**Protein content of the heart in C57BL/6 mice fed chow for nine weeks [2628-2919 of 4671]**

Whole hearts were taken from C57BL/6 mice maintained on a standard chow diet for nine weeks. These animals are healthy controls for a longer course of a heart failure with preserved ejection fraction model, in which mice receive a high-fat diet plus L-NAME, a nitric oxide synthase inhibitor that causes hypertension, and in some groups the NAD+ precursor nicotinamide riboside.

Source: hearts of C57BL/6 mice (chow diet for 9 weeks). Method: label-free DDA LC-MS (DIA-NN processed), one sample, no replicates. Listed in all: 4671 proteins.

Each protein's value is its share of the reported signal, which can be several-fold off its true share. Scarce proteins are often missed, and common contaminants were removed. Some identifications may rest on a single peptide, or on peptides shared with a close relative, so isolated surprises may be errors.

Dhrs7b (Dehydrogenase/reductase SDR family member 7B) [Q99J47]: 0.32 ppm; P4ha1 (Prolyl 4-hydroxylase subunit alpha-1) [Q60715]: 0.32 ppm; Nt5c1a (Cytosolic 5'-nucleotidase 1A) [A3KFX0]: 0.32 ppm; S100a16 (Protein S100-A16) [Q9D708]: 0.32 ppm; Smim20 (Small integral membrane protein 20) [D3Z7Q2]: 0.32 ppm; Dars2 (Aspartate--tRNA ligase, mitochondrial) [Q8BIP0]: 0.32 ppm; Galk2 (N-acetylgalactosamine kinase) [Q68FH4]: 0.32 ppm; Clcc1 (Chloride channel CLIC-like protein 1) [Q99LI2]: 0.31 ppm; Kctd16/Kctd12 (BTB/POZ domain-containing protein KCTD16) [Q5DTY9]: 0.31 ppm.
Sephs1 (Selenide, water dikinase 1) [Q8BH69]: 0.31 ppm; Ifitm3/Ifitm2 (Interferon-induced transmembrane protein 3) [Q9CQW9]: 0.31 ppm; Rab8a (Ras-related protein Rab-8A) [P55258]: 0.31 ppm; Slc44a2 (Choline transporter-like protein 2) [Q8BY89]: 0.31 ppm; Ubap2 (Ubiquitin-associated protein 2) [Q91VX2]: 0.31 ppm; Esam (Endothelial cell-selective adhesion molecule) [Q925F2]: 0.31 ppm; Urm1 (Ubiquitin-related modifier 1) [Q9D2P4]: 0.3 ppm; Strn3 (Striatin-3) [Q9ERG2]: 0.3 ppm; Fam98b (Protein FAM98B) [Q80VD1]: 0.3 ppm.
Klc2 (Kinesin light chain 2) [O88448]: 0.3 ppm; Tmem123 (Porimin) [Q91Z22]: 0.3 ppm; Bpifa3 (BPI fold-containing family A member 3) [Q9D9J8]: 0.3 ppm; Gns (N-acetylglucosamine-6-sulfatase) [Q8BFR4]: 0.3 ppm; Gapvd1 (GTPase-activating protein and VPS9 domain-containing protein 1) [Q6PAR5]: 0.3 ppm; Vars2 (Valine--tRNA ligase, mitochondrial) [Q3U2A8]: 0.3 ppm; Dtnb/Dtna (Dystrobrevin beta) [O70585]: 0.3 ppm; Ube2g1 (Ubiquitin-conjugating enzyme E2 G1) [P62254]: 0.3 ppm; Phldb1 (Pleckstrin homology-like domain family B member 1) [Q6PDH0]: 0.3 ppm.
Ptgds (Prostaglandin-H2 D-isomerase) [O09114]: 0.3 ppm; Lars1 (Leucine--tRNA ligase, cytoplasmic) [Q8BMJ2]: 0.3 ppm; Nelfa (Negative elongation factor A) [Q8BG30]: 0.3 ppm; Emcn (Endomucin) [Q9R0H2]: 0.3 ppm; Myo18a (Unconventional myosin-XVIIIa) [Q9JMH9]: 0.3 ppm; Ehhadh (Peroxisomal bifunctional enzyme) [Q9DBM2]: 0.3 ppm; Zbtb8os (Protein archease) [Q505B7]: 0.3 ppm; Ppp2r2c/Ppp2r2a (Serine/threonine-protein phosphatase 2A 55 kDa regulatory subunit B gamma isoform) [Q8BG02]: 0.3 ppm; Tgfbi (Transforming growth factor-beta-induced protein ig-h3) [P82198]: 0.29 ppm.
Serpina11 (Serpin A11) [Q8CIE0]: 0.29 ppm; Arfgap1 (ADP-ribosylation factor GTPase-activating protein 1) [Q9EPJ9]: 0.29 ppm; Uqcc4 (Ubiquinol-cytochrome c reductase complex assembly factor 4) [Q6RUT7]: 0.29 ppm; Pck2 (Phosphoenolpyruvate carboxykinase [GTP], mitochondrial) [Q8BH04]: 0.29 ppm; Nup98 (Nuclear pore complex protein Nup98-Nup96) [Q6PFD9]: 0.29 ppm; Ears2 (Nondiscriminating glutamyl-tRNA synthetase EARS2, mitochondrial) [Q9CXJ1]: 0.29 ppm; Rbmxl1 (RNA binding motif protein, X-linked-like-1) [Q91VM5]: 0.29 ppm; Mfap4 (Microfibril-associated glycoprotein 4) [Q9D1H9]: 0.29 ppm; Gpcpd1 (Glycerophosphocholine phosphodiesterase GPCPD1) [Q8C0L9]: 0.29 ppm.
Rps27 (Small ribosomal subunit protein eS27) [Q6ZWU9]: 0.29 ppm; Mrpl13 (Large ribosomal subunit protein uL13m) [Q9D1P0]: 0.29 ppm; Klhl40 (Kelch-like protein 40) [Q9D783]: 0.29 ppm; Camk2a (Calcium/calmodulin-dependent protein kinase type II subunit alpha) [P11798]: 0.29 ppm; Nudt16 (U8 snoRNA-decapping enzyme) [Q6P3D0]: 0.29 ppm; Tcp11l2 (T-complex protein 11-like protein 2) [Q8K1H7]: 0.29 ppm; Nt5e (5'-nucleotidase) [Q61503]: 0.29 ppm; Sart1 (U4/U6.U5 tri-snRNP-associated protein 1) [Q9Z315]: 0.29 ppm; Gstt2 (Glutathione S-transferase theta-2) [Q61133]: 0.28 ppm.
Serf2 (Small EDRK-rich factor 2) [P84102]: 0.28 ppm; Xrn2 (5'-3' exoribonuclease 2) [Q9DBR1]: 0.28 ppm; Psmd10 (26S proteasome non-ATPase regulatory subunit 10) [Q9Z2X2]: 0.28 ppm; Ogfr (Opioid growth factor receptor) [Q99PG2]: 0.28 ppm; Trim40 (E3 ubiquitin ligase TRIM40) [Q3UWA4]: 0.28 ppm; Anapc13 (Anaphase-promoting complex subunit 13) [Q8R034]: 0.28 ppm; Vti1a (Vesicle transport through interaction with t-SNAREs homolog 1A) [O89116]: 0.28 ppm; Prkaa2 (5'-AMP-activated protein kinase catalytic subunit alpha-2) [Q8BRK8]: 0.27 ppm; Gp1ba (Platelet glycoprotein Ib alpha chain) [O35930]: 0.27 ppm.
Ampd1/Ampd3 (AMP deaminase 1) [Q3V1D3]: 0.27 ppm; Plpp3 (Phospholipid phosphatase 3) [Q99JY8]: 0.27 ppm; Chpt1 (Cholinephosphotransferase 1) [Q8C025]: 0.27 ppm; Pabpn1 (Polyadenylate-binding protein 2) [Q8CCS6]: 0.27 ppm; Ehbp1l1 (EH domain-binding protein 1-like protein 1) [Q99MS7]: 0.27 ppm; Khdrbs3 (KH domain-containing, RNA-binding, signal transduction-associated protein 3) [Q9R226]: 0.27 ppm; Tpmt (Thiopurine S-methyltransferase) [O55060]: 0.27 ppm; Add2 (Beta-adducin) [Q9QYB8]: 0.27 ppm; Plaat3 (Phospholipase A and acyltransferase 3) [Q8R3U1]: 0.27 ppm.
Stx16 (Syntaxin-16) [Q8BVI5]: 0.27 ppm; Rbm24 (RNA-binding protein 24) [D3Z4I3]: 0.27 ppm; Spata17 (Spermatogenesis-associated protein 17) [Q9D552]: 0.27 ppm; Endod1 (Endonuclease domain-containing 1 protein) [Q8C522]: 0.27 ppm; RtcA (RNA 3'-terminal phosphate cyclase) [Q9D7H3]: 0.27 ppm; Serpinf1 (Pigment epithelium-derived factor) [P97298]: 0.27 ppm; Mt1 (Metallothionein-1) [P02802]: 0.27 ppm; Serinc3 (Serine incorporator 3) [Q9QZI9]: 0.27 ppm; Scamp2 (Secretory carrier-associated membrane protein 2) [Q9ERN0]: 0.27 ppm.
Pgm3 (Phosphoacetylglucosamine mutase) [Q9CYR6]: 0.27 ppm; Stt3a (Dolichyl-diphosphooligosaccharide--protein glycosyltransferase subunit STT3A) [P46978]: 0.27 ppm; Ptrhd1 (Putative peptidyl-tRNA hydrolase PTRHD1) [D3Z4S3]: 0.26 ppm; Txndc15 (Thioredoxin domain-containing protein 15) [Q6P6J9]: 0.26 ppm; Cpb2 (Carboxypeptidase B2) [Q9JHH6]: 0.26 ppm; Pi16 (Peptidase inhibitor 16) [Q9ET66]: 0.26 ppm; Ctsl (Procathepsin L) [P06797]: 0.26 ppm; Creb1 (Cyclic AMP-responsive element-binding protein 1) [Q01147]: 0.26 ppm; Rps24 (Small ribosomal subunit protein eS24) [P62849]: 0.26 ppm.
Thap4 (Peroxynitrite isomerase THAP4) [Q6P3Z3]: 0.26 ppm; Habp4 (Intracellular hyaluronan-binding protein 4) [Q9JKS5]: 0.26 ppm; Numa1 (Nuclear mitotic apparatus protein 1) [E9Q7G0]: 0.26 ppm; Mbl2 (Mannose-binding protein C) [P41317]: 0.26 ppm; Selenom (Selenoprotein M) [Q8VHC3]: 0.26 ppm; Stab1 (Stabilin-1) [Q8R4Y4]: 0.26 ppm; Cuedc2 (CUE domain-containing protein 2) [Q9CXX9]: 0.26 ppm; Atg3 (Ubiquitin-like-conjugating enzyme ATG3) [Q9CPX6]: 0.26 ppm; Ctsc (Dipeptidyl peptidase 1) [P97821]: 0.26 ppm.
Psmf1 (Proteasome inhibitor PI31 subunit) [Q8BHL8]: 0.26 ppm; Akt1 (RAC-alpha serine/threonine-protein kinase) [P31750]: 0.26 ppm; Hdhd3 (Haloacid dehalogenase-like hydrolase domain-containing protein 3) [Q9CYW4]: 0.26 ppm; Mup17 (Major urinary protein 17) [B5X0G2]: 0.26 ppm; Coro1b (Coronin-1B) [Q9WUM3]: 0.26 ppm; Txlna (Alpha-taxilin) [Q6PAM1]: 0.26 ppm; Ergic1 (Endoplasmic reticulum-Golgi intermediate compartment protein 1) [Q9DC16]: 0.26 ppm; Preb (Guanine nucleotide-exchange factor SEC12) [Q9WUQ2]: 0.25 ppm; Hmgcs2 (Hydroxymethylglutaryl-CoA synthase, mitochondrial) [P54869]: 0.25 ppm.
Erap1 (Endoplasmic reticulum aminopeptidase 1) [Q9EQH2]: 0.25 ppm; Stat5b (Signal transducer and activator of transcription 5B) [P42232]: 0.25 ppm; Mob4 (MOB-like protein phocein) [Q6PEB6]: 0.25 ppm; Twf2 (Twinfilin-2) [Q9Z0P5]: 0.25 ppm; Rock1 (Rho-associated protein kinase 1) [P70335]: 0.25 ppm; Alox12 (Polyunsaturated fatty acid lipoxygenase ALOX12) [P39655]: 0.25 ppm; Smim11 (Small integral membrane protein 11) [Q99J19]: 0.25 ppm; Tgfb1i1 (Transforming growth factor beta-1-induced transcript 1 protein) [Q62219]: 0.25 ppm; Tcea2/Tcea1 (Transcription elongation factor A protein 2) [Q9QVN7]: 0.25 ppm.
Retreg1 (Reticulophagy regulator 1) [Q8VE91]: 0.25 ppm; Mcur1 (Mitochondrial calcium uniporter regulator 1) [Q9CXD6]: 0.25 ppm; Atf1/Creb1/Crem (Cyclic AMP-dependent transcription factor ATF-1) [P81269]: 0.24 ppm; Itpr3 (Inositol 1,4,5-trisphosphate-gated calcium channel ITPR3) [P70227]: 0.24 ppm; Mtus1 (Microtubule-associated tumor suppressor 1 homolog) [Q5HZI1]: 0.24 ppm; Fam83b (Protein FAM83B) [Q0VBM2]: 0.24 ppm; Niban2 (Protein Niban 2) [Q8R1F1]: 0.24 ppm; Dph3 (Diphthamide biosynthesis protein 3) [Q8K0W9]: 0.24 ppm; Mpp2/Pals2 (MAGUK p55 subfamily member 2) [Q9WV34]: 0.24 ppm.
Lsm6 (U6 snRNA-associated Sm-like protein LSm6) [P62313]: 0.24 ppm; Cdc26 (Anaphase-promoting complex subunit CDC26) [Q99JP4]: 0.24 ppm; Mup1 (Major urinary protein 1) [P11588]: 0.24 ppm; Stam (Signal transducing adapter molecule 1) [P70297]: 0.24 ppm; Rabggtb (Geranylgeranyl transferase type-2 subunit beta) [P53612]: 0.24 ppm; Pafah1b3 (Platelet-activating factor acetylhydrolase IB subunit alpha1) [Q61205]: 0.24 ppm; Ruvbl1 (RuvB-like 1) [P60122]: 0.24 ppm; Ik (Protein Red) [Q9Z1M8]: 0.24 ppm; Arl1 (ADP-ribosylation factor-like protein 1) [P61211]: 0.24 ppm.
Gphn (Gephyrin) [Q8BUV3]: 0.23 ppm; Rock2 (Rho-associated protein kinase 2) [P70336]: 0.23 ppm; Ankrd1 (Ankyrin repeat domain-containing protein 1) [Q9CR42]: 0.23 ppm; Bst1 (ADP-ribosyl cyclase/cyclic ADP-ribose hydrolase 2) [Q64277]: 0.23 ppm; Ptgfrn (Prostaglandin F2 receptor negative regulator) [Q9WV91]: 0.23 ppm; Esyt2 (Extended synaptotagmin-2) [Q3TZZ7]: 0.23 ppm; Clec10a (C-type lectin domain family 10 member A) [P49300]: 0.23 ppm; Ppil4 (Peptidyl-prolyl cis-trans isomerase-like 4) [Q9CXG3]: 0.23 ppm; Saa1 (Serum amyloid A-1 protein) [P05366]: 0.23 ppm.
Srsf5/Srsf6/Srsf4 (Serine/arginine-rich splicing factor 5) [O35326]: 0.23 ppm; Mapk6/Mapk3/Mapk1/… (Mitogen-activated protein kinase 6) [Q61532]: 0.23 ppm; Rap2c (Ras-related protein Rap-2c) [Q8BU31]: 0.23 ppm; Ncam1 (Neural cell adhesion molecule 1) [P13595]: 0.23 ppm; Brox (BRO1 domain-containing protein BROX) [Q8K2Q7]: 0.22 ppm; Cetn1/Cetn2 (Centrin-1) [P41209]: 0.22 ppm; Cetn2 (Centrin-2) [Q9R1K9]: 0.22 ppm; Ralgps2 (Ras-specific guanine nucleotide-releasing factor RalGPS2) [Q9ERD6]: 0.22 ppm; Ptcd2 (Pentatricopeptide repeat-containing protein 2, mitochondrial) [Q8R3K3]: 0.22 ppm.
Ube2fb/Ube2f (NEDD8-conjugating enzyme UBE2F-B) [Q3UWQ3]: 0.22 ppm; Ddx19a (ATP-dependent RNA helicase DDX19A) [Q61655]: 0.22 ppm; Metap1 (Methionine aminopeptidase 1) [Q8BP48]: 0.22 ppm; Sec16a (Protein transport protein Sec16A) [E9QAT4]: 0.22 ppm; Snrpn/Snrpb (Small nuclear ribonucleoprotein-associated protein N) [P63163]: 0.22 ppm; Abcf1 (ATP-binding cassette sub-family F member 1) [Q6P542]: 0.22 ppm; Hcfc1 (Host cell factor 1) [Q61191]: 0.22 ppm; Bsdc1 (BSD domain-containing protein 1) [Q80Y55]: 0.22 ppm; Prkab1 (5'-AMP-activated protein kinase subunit beta-1) [Q9R078]: 0.22 ppm.
Vamp3 (Vesicle-associated membrane protein 3) [P63024]: 0.22 ppm; Get4 (Golgi to ER traffic protein 4 homolog) [Q9D1H7]: 0.22 ppm; Fitm1 (Fat storage-inducing transmembrane protein 1) [Q91V79]: 0.22 ppm; Chmp2b (Charged multivesicular body protein 2b) [Q8BJF9]: 0.22 ppm; Aven (Cell death regulator Aven) [Q9D9K3]: 0.22 ppm; Hr (Lysine-specific demethylase hairless) [Q61645]: 0.22 ppm; Tax1bp3 (Tax1-binding protein 3) [Q9DBG9]: 0.22 ppm; Ccdc9 (Coiled-coil domain-containing protein 9) [Q8VC31]: 0.22 ppm; L1cam (Neural cell adhesion molecule L1) [P11627]: 0.21 ppm.
Ugdh (UDP-glucose 6-dehydrogenase) [O70475]: 0.21 ppm; Pank4 (4'-phosphopantetheine phosphatase) [Q80YV4]: 0.21 ppm; Sumo1 (Small ubiquitin-related modifier 1) [P63166]: 0.21 ppm; Lcorl (Ligand-dependent nuclear receptor corepressor-like protein) [Q3U285]: 0.21 ppm; Comtd1 (Catechol O-methyltransferase domain-containing protein 1) [Q8BIG7]: 0.21 ppm; Hspa12a (Heat shock 70 kDa protein 12A) [Q8K0U4]: 0.21 ppm; Atp6v1c1 (V-type proton ATPase subunit C 1) [Q9Z1G3]: 0.21 ppm; Sirpa (Tyrosine-protein phosphatase non-receptor type substrate 1) [P97797]: 0.21 ppm; Dap (Death-associated protein 1) [Q91XC8]: 0.21 ppm.
Mrpl30 (Large ribosomal subunit protein uL30m) [Q9D7N6]: 0.21 ppm; Cyp4b1 (Cytochrome P450 4B1) [Q64462]: 0.21 ppm; Nsd1 (Histone-lysine N-methyltransferase, H3 lysine-36 specific) [O88491]: 0.21 ppm; Cpa3 (Mast cell carboxypeptidase A) [P15089]: 0.21 ppm; Babam1 (BRISC and BRCA1-A complex member 1) [Q3UI43]: 0.21 ppm; Pkd1 (Polycystin-1) [O08852]: 0.21 ppm; Lsp1 (Lymphocyte-specific protein 1) [P19973]: 0.21 ppm; Rap2a/Rap2c/Rap2b (Ras-related protein Rap-2a) [Q80ZJ1]: 0.21 ppm; Dad1 (Dolichyl-diphosphooligosaccharide--protein glycosyltransferase subunit DAD1) [P61804]: 0.21 ppm.
Sars2 (Serine--tRNA ligase, mitochondrial) [Q9JJL8]: 0.21 ppm; Uqcc6 (Ubiquinol-cytochrome c reductase complex assembly factor 6) [Q8BTC1]: 0.21 ppm; Rab8b (Ras-related protein Rab-8B) [P61028]: 0.21 ppm; Sh3gl2/Sh3gl1 (Endophilin-A1) [Q62420]: 0.21 ppm; Mrps30 (Large ribosomal subunit protein mL65) [Q9D0G0]: 0.21 ppm; Ggps1 (Geranylgeranyl pyrophosphate synthase) [Q9WTN0]: 0.21 ppm; Lrrc39 (Leucine-rich repeat-containing protein 39) [Q8BGI7]: 0.21 ppm; Armc1 (Armadillo repeat-containing protein 1) [Q9D7A8]: 0.21 ppm; Ppip5k2 (Inositol hexakisphosphate and diphosphoinositol-pentakisphosphate kinase 2) [Q6ZQB6]: 0.21 ppm.
Gmppb (Mannose-1-phosphate guanylyltransferase catalytic subunit beta) [Q8BTZ7]: 0.21 ppm; Ppp6c (Serine/threonine-protein phosphatase 6 catalytic subunit) [Q9CQR6]: 0.21 ppm; Uap1l1 (UDP-N-acetylhexosamine pyrophosphorylase-like protein 1) [Q3TW96]: 0.21 ppm; Plek (Pleckstrin) [Q9JHK5]: 0.21 ppm; Cd44 (CD44 antigen) [P15379]: 0.2 ppm; Epb41l3 (Band 4.1-like protein 3) [Q9WV92]: 0.2 ppm; Cps1 (Carbamoyl-phosphate synthase [ammonia], mitochondrial) [Q8C196]: 0.2 ppm; Eif2a (Eukaryotic translation initiation factor 2A) [Q8BJW6]: 0.2 ppm; Eif3h (Eukaryotic translation initiation factor 3 subunit H) [Q91WK2]: 0.2 ppm.
Gp1bb (Platelet glycoprotein Ib beta chain) [P56400]: 0.2 ppm; Naalad2 (N-acetylated-alpha-linked acidic dipeptidase 2) [Q9CZR2]: 0.2 ppm; Ncald/Hpca (Neurocalcin-delta) [Q91X97]: 0.2 ppm; Tmem126b (Complex I assembly factor TMEM126B, mitochondrial) [Q9D1R1]: 0.2 ppm; Nck1 (SH2/SH3 adapter protein Nck1) [Q99M51]: 0.2 ppm; Ipo4 (Importin-4) [Q8VI75]: 0.2 ppm; Smyd5 (Protein-lysine N-trimethyltransferase SMYD5) [Q3TYX3]: 0.2 ppm; Ppp1r11 (E3 ubiquitin-protein ligase PPP1R11) [Q8K1L5]: 0.2 ppm; Sdhaf1 (Succinate dehydrogenase assembly factor 1, mitochondrial) [Q3U276]: 0.2 ppm.
Eif4ebp1 (Eukaryotic translation initiation factor 4E-binding protein 1) [Q60876]: 0.2 ppm; Ly6e (Lymphocyte antigen 6E) [Q64253]: 0.2 ppm; Rnaseh2a (Ribonuclease H2 subunit A) [Q9CWY8]: 0.2 ppm; Cyfip2/Cyfip1 (Cytoplasmic FMR1-interacting protein 2) [Q5SQX6]: 0.2 ppm; Abcc9 (ATP-binding cassette sub-family C member 9) [P70170]: 0.2 ppm; Map6 (Microtubule-associated protein 6) [Q7TSJ2]: 0.2 ppm; Snx9 (Sorting nexin-9) [Q91VH2]: 0.2 ppm; Ankh (Mineralization regulator ANKH) [Q9JHZ2]: 0.2 ppm; Api5 (Apoptosis inhibitor 5) [O35841]: 0.2 ppm.
Cul3 (Cullin-3) [Q9JLV5]: 0.2 ppm; Gbp2 (Guanylate-binding protein 2) [Q9Z0E6]: 0.2 ppm; Hacd2 (Very-long-chain (3R)-3-hydroxyacyl-CoA dehydratase 2) [Q9D3B1]: 0.19 ppm; Lipe (Hormone-sensitive lipase) [P54310]: 0.19 ppm; Csdc2 (Cold shock domain-containing protein C2) [Q91YQ3]: 0.19 ppm; Sec61a1 (Protein transport protein Sec61 subunit alpha isoform 1) [P61620]: 0.19 ppm; Rpia (Ribose-5-phosphate isomerase) [P47968]: 0.19 ppm; Cnpy4 (Protein canopy homolog 4) [Q8BQ47]: 0.19 ppm; Chmp3 (Charged multivesicular body protein 3) [Q9CQ10]: 0.19 ppm.
Nrdc (Nardilysin) [Q8BHG1]: 0.19 ppm; Tatdn1 (Deoxyribonuclease TATDN1) [Q6P8M1]: 0.19 ppm; Mgst1 (Microsomal glutathione S-transferase 1) [Q91VS7]: 0.19 ppm; Mapk8ip3/Spag9 (C-Jun-amino-terminal kinase-interacting protein 3) [Q9ESN9]: 0.19 ppm; Samd4a (Protein Smaug homolog 1) [Q8CBY1]: 0.19 ppm; Rabgap1l (Rab GTPase-activating protein 1-like) [A6H6A9]: 0.19 ppm; Zmat2 (Zinc finger matrin-type protein 2) [Q9CPW7]: 0.19 ppm; Tspan9 (Tetraspanin-9) [Q8BJU2]: 0.19 ppm; Mcrip1 (Mapk-regulated corepressor-interacting protein 1) [Q3UGS4]: 0.19 ppm.
Ap2a1/Ap2a2 (AP-2 complex subunit alpha-1) [P17426]: 0.19 ppm; Ciao2b (Cytosolic iron-sulfur assembly component 2B) [Q9D187]: 0.19 ppm; Smpd1 (Sphingomyelin phosphodiesterase) [Q04519]: 0.19 ppm; Rnpepl1 (Aminopeptidase RNPEPL1) [G5E872]: 0.19 ppm; Dnajb11 (DnaJ homolog subfamily B member 11) [Q99KV1]: 0.19 ppm; Col14a1 (Collagen alpha-1(XIV) chain) [Q80X19]: 0.19 ppm; Serpinb1c/Serpinb1a/Serpinb1b (Leukocyte elastase inhibitor C) [Q5SV42]: 0.19 ppm; Armt1 (Damage-control phosphatase ARMT1) [A6H630]: 0.19 ppm; Pi4ka (Phosphatidylinositol 4-kinase alpha) [E9Q3L2]: 0.19 ppm.
Epn2 (Epsin-2) [Q8CHU3]: 0.19 ppm; Ddi2 (Protein DDI1 homolog 2) [A2ADY9]: 0.19 ppm; Gsk3a (Glycogen synthase kinase-3 alpha) [Q2NL51]: 0.19 ppm; Fhod3 (FH1/FH2 domain-containing protein 3) [Q76LL6]: 0.19 ppm; Xirp2 (Xin actin-binding repeat-containing protein 2) [Q4U4S6]: 0.18 ppm; Phgdh (D-3-phosphoglycerate dehydrogenase) [Q61753]: 0.18 ppm; Dmac1 (Distal membrane-arm assembly complex protein 1) [Q9CQ00]: 0.18 ppm; Hs1bp3 (HCLS1-binding protein 3) [Q3TC93]: 0.18 ppm; Col6a6 (Collagen alpha-6(VI) chain) [Q8C6K9]: 0.18 ppm.
Camk2g (Calcium/calmodulin-dependent protein kinase type II subunit gamma) [Q923T9]: 0.18 ppm; Mrpl10 (Large ribosomal subunit protein uL10m) [Q3TBW2]: 0.18 ppm; Sec23ip (SEC23-interacting protein) [Q6NZC7]: 0.18 ppm; Lancl1 (Glutathione S-transferase LANCL1) [O89112]: 0.18 ppm; Tp53bp2 (Apoptosis-stimulating of p53 protein 2) [Q8CG79]: 0.18 ppm; Aplp2 (Amyloid beta precursor like protein 2) [Q06335]: 0.18 ppm; Cpne3 (Copine-3) [Q8BT60]: 0.18 ppm; Plk2 (Serine/threonine-protein kinase PLK2) [P53351]: 0.18 ppm; Appl1 (DCC-interacting protein 13-alpha) [Q8K3H0]: 0.18 ppm.
Pold1 (DNA polymerase delta catalytic subunit) [P52431]: 0.18 ppm; Adrm1 (Proteasomal ubiquitin receptor ADRM1) [Q9JKV1]: 0.18 ppm; Gga1 (ADP-ribosylation factor-binding protein GGA1) [Q8R0H9]: 0.18 ppm; Tfb1m (Dimethyladenosine transferase 1, mitochondrial) [Q8JZM0]: 0.18 ppm; Hdac8 (Histone deacetylase 8) [Q8VH37]: 0.18 ppm; Tefm (Transcription elongation factor, mitochondrial) [Q5SSK3]: 0.18 ppm; Slc25a51 (Mitochondrial nicotinamide adenine dinucleotide transporter SLC25A51) [Q5HZI9]: 0.18 ppm; Sec11a (Signal peptidase complex catalytic subunit SEC11A) [Q9R0P6]: 0.18 ppm; Ccdc22 (Coiled-coil domain-containing protein 22) [Q9JIG7]: 0.18 ppm.
Pip4k2c (Phosphatidylinositol 5-phosphate 4-kinase type-2 gamma) [Q91XU3]: 0.18 ppm; Mtif3 (Translation initiation factor IF-3, mitochondrial) [Q9CZD5]: 0.18 ppm; Aox4/Xdh/Aox3 (Aldehyde oxidase 4) [Q3TYQ9]: 0.18 ppm; Lama5 (Laminin subunit alpha-5) [Q61001]: 0.18 ppm; Svs4 (Seminal vesicle secretory protein 4) [P18419]: 0.18 ppm; Mob1b/Mob1a (MOB kinase activator 1B) [Q8BPB0]: 0.18 ppm; Enoph1 (Enolase-phosphatase E1) [Q8BGB7]: 0.18 ppm; Cdk5 (Cyclin-dependent kinase 5) [P49615]: 0.18 ppm; Hgfac (Hepatocyte growth factor activator serine protease) [Q9R098]: 0.18 ppm.
Slc25a1 (Tricarboxylate transport protein, mitochondrial) [Q8JZU2]: 0.18 ppm; Dst (Dystonin) [Q91ZU6]: 0.18 ppm; Aire (Autoimmune regulator) [Q9Z0E3]: 0.18 ppm; Ubxn4 (UBX domain-containing protein 4) [Q8VCH8]: 0.17 ppm.